Title: TGDS, dTDP-D-glucose 4,6-dehydratase, Homo sapiens

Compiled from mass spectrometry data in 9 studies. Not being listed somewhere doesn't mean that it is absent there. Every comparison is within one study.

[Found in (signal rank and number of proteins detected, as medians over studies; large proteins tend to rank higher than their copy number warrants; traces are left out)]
iPSC-derived retinal pigment epithelium  no. 4400 of 7600 (1 study)
melanoma cells  no. 4700 of 7400 (1 study)
retinal pigment epithelium  no. 4900 of 7100 (1 study)
SW620 cells  no. 5300 of 7900 (1 study)
SW480 cells  no. 5400 of 7900 (1 study)

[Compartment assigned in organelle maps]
cytosol  HEK293 cells

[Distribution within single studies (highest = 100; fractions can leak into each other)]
SK-BR-3 cells 100, HCC1569 cells 89, HCC1937 cells 77, BT-549 cells 68, down to HCC1187 cells 52

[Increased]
EBV infection (2 days) vs uninfected [primary B cells isolated from human peripheral blood and cultured]: 3.1× (n=3)
EBV infection (4 days) vs uninfected [primary B cells isolated from human peripheral blood and cultured]: 3.8× (n=3)
EBV infection (7 days) vs uninfected [primary B cells isolated from human peripheral blood and cultured]: 3.5× (n=3)
EBV infection (14 days) vs uninfected [primary B cells isolated from human peripheral blood and cultured]: 3.4× (n=3)
EBV infection (28 days) vs uninfected [primary B cells isolated from human peripheral blood and cultured]: 3.3× (n=3)

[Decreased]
5 uM brequinar (24 h) vs DMSO [human PaTu-8988T pancreatic cancer cells]: 1.9× (n=3)
12 h after enzymatic dissociation vs undissociated monolayer [human induced pluripotent stem cell-derived retinal pigment epithelium monolayers]: 1.5× (n=3)
48 h after enzymatic dissociation vs undissociated monolayer [human induced pluripotent stem cell-derived retinal pigment epithelium monolayers]: 1.7× (n=3)

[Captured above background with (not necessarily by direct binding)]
FLAG-USP19 pull-down vs FLAG-MXRA8 pull-down [anti-FLAG pull-downs from human HEK293T cells]: 3.5× (n=4)